# Bos taurus LOC281376 – Uncharacterized protein [F1MG91]

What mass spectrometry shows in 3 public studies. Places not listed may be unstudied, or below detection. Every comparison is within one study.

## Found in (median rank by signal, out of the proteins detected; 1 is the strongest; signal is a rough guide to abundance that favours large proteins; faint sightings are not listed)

* rumen epithelium	#470 of 3000 (1 study)
* granulosa cells	#1000 of 4100 (1 study)
* corpus luteum	#920 of 1700 (1 study)